LOC100793371 Sucrose synthase in Glycine max

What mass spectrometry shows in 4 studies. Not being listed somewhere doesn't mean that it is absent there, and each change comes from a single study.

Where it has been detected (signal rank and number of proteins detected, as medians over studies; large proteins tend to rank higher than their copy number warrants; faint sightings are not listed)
* alternative protein food: #300 of 4300 (1 study)
* miso (microbial community with Glycine max): #200 of 1200 (1 study)
* root: #1400 of 5500 (1 study)
* seed: #1800 of 3500 (1 study)

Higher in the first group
* roots including hypocotyl of 4-day-old soybean seedlings, cultivar Enrei | flooding (2 days) vs non-flooded, in wild type | 3-fold (n=3)
* roots including hypocotyl of 4-day-old soybean seedlings, flooding-tolerant mutant line | flooding (2 days) vs non-flooded, in mutant line | 3.5-fold (n=3)